MCA1 (Metacaspase-1), Saccharomyces cerevisiae

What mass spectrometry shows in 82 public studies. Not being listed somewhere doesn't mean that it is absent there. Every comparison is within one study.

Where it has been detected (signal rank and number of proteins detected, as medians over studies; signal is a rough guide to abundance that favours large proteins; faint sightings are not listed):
- cultured cells [no. 950 of 3100 (76 studies, middle half 760 to 1300)]
- colonies [no. 850 of 2500 (1 study)]
- meiotic cells [no. 1200 of 2600 (1 study)]

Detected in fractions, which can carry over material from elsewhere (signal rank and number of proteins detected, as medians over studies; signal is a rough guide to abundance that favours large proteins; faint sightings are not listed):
- cultured cells, nucleus [no. 280 of 3300 (1 study)]
- cultured cells, soluble fraction [no. 460 of 2700 (2 studies, 420 to 510)]
- cultured cells, cytosol [no. 590 of 2600 (1 study)]
- cultured cells, 12,000 g pellet [no. 980 of 3600 (1 study)]
- cultured cells, 6,000 g pellet [no. 1200 of 4000 (1 study)]

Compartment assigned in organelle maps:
- cytosol [yeast cells]

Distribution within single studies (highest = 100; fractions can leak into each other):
- fractions of cultured cells: cytosol 100, 6,000 g pellet 63, 12,000 g pellet 56, 24,000 g pellet 52, down to 78,000 g pellet 13

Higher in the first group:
- Zeocin vs untreated, in wild-type cells — chromatin fraction of alpha-factor G1-arrested Saccharomyces cerevisiae cells — 1.3-fold (n=3)
- 42 °C for 60 min vs 25 °C, Hsf1-depleted Msn2/4-deleted cells — Saccharomyces cerevisiae cells — 3-fold (n=3)
- 37 °C for 60 min vs 25 °C, Hsf1-depleted Msn2/4-deleted cells — Saccharomyces cerevisiae cells — 2.1-fold (n=3)
- Hsf1 depletion with Msn2/Msn4 deletion vs wild type, at 37 °C for 60 min — Saccharomyces cerevisiae cells — 2.5-fold (n=3)
- 42 °C for 30 min vs 25 °C, control strain — Saccharomyces cerevisiae anchor-away strain cells — 1.8-fold (n=3)
- desiccated and rehydrated soluble fraction vs total lysate — clarified lysate of Saccharomyces cerevisiae BY4742 cells from log-phase culture — 1.7-fold (n=3)
- 8 mM DTT (2 h) vs untreated — whole-cell homogenate of Saccharomyces cerevisiae (strain SSY122) cells grown in SCD medium — 1.8-fold (n=3)

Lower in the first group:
- 46 °C for 30 min vs 25 °C — soluble fraction of Saccharomyces cerevisiae cultures — 13-fold (n=3)
- nitrogen limitation (C/N 30) vs carbon limitation — Saccharomyces cerevisiae chemostat cultures at dilution rate 0.2 per hour — 1.8-fold (n=2)
- nitrogen limitation (C/N 50) vs carbon limitation — Saccharomyces cerevisiae chemostat cultures at dilution rate 0.2 per hour — 2.1-fold (n=2)
- tif51A-3 eIF5A mutant vs wild-type, both at 25°C — Saccharomyces cerevisiae BY4741 cells grown in YPD — 1.7-fold (n=3)

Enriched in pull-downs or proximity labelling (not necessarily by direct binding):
- HA-PUB1 WT pull-down vs background control pull-down — anti-HA pull-downs from Saccharomyces cerevisiae cell lysates — 3.4-fold (n=5)

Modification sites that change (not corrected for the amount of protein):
- S325 phosphorylation (Q08601): rapamycin for 1 h vs untreated, in npr1 deletion cells — Saccharomyces cerevisiae cells grown in synthetic dextrose complete medium — 2-fold lower (n=3)
- S325 phosphorylation (Q08601): nitrogen starvation vs exponential growth, wild type — Saccharomyces cerevisiae wild-type cells grown in synthetic dextrose complete medium — 3.2-fold lower (n=6)
- S328 phosphorylation (Q08601): nitrogen starvation vs exponential growth, wild type — Saccharomyces cerevisiae wild-type cells grown in synthetic dextrose complete medium — 2.1-fold lower (n=6)